**DNA-directed RNA polymerase II subunit RPB2 (Polr2B), Drosophila melanogaster**

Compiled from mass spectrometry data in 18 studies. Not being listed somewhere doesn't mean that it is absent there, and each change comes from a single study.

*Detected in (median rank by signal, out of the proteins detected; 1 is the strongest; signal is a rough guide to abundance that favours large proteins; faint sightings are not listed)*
* preblastoderm embryo extract | no. 680 of 2500 (1 study)
* S2R+ cells | no. 1000 of 4200 (1 study)
* head | no. 1700 of 5300 (3 studies, 1600 to 2700)
* embryo | no. 1100 of 1600 (1 study)
* prepupa | no. 2500 of 6900 (1 study)
* midgut | no. 1500 of 2400 (1 study)
* whole body | no. 2400 of 4900 (2 studies, 1800 to 3000)
* larva | no. 2500 of 5100 (2 studies, 1800 to 3200)

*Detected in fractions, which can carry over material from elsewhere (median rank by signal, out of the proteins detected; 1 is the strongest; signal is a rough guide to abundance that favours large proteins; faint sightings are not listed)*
* embryo, nuclear matrix | no. 110 of 1300 (1 study)
* Kc167 cells, nucleus | no. 330 of 3600 (1 study)
* ovarian somatic cells, chromatin | no. 170 of 690 (1 study)
* embryo, nucleus | no. 470 of 3600 (1 study)
* L2-4 cells, chromatin | no. 490 of 3400 (1 study)

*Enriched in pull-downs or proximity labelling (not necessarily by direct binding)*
* FLAG-HA-dSetDB1 pull-down vs control pull-down [anti-FLAG pull-downs from nuclear extracts of Drosophila melanogaster early embryos]: quantified only in dSetDB1 wild-type (n=3)
* catalytic-dead FLAG-HA-dSetDB1 pull-down vs control pull-down [anti-FLAG pull-downs from nuclear extracts of Drosophila melanogaster early embryos]: quantified only in dSetDB1 catalytic dead (n=3)
* Myc::Ecd wild-type pull-down vs mock [anti-Myc immunoprecipitates from Drosophila melanogaster S2 cells]: quantified only in Ecd WT (n=4)
* Myc::Ecd del34 pull-down vs mock [anti-Myc immunoprecipitates from Drosophila melanogaster S2 cells]: quantified only in Ecd del34 (n=4)
* anti-RPII215 IP vs control IgG IP, untreated cells [immunoprecipitates from Drosophila melanogaster S2 cells]: 19-fold (n=6)
* anti-RPII215 IP from UV-irradiated cells vs control IgG IP [immunoprecipitates from Drosophila melanogaster S2 cells]: 14-fold (n=6)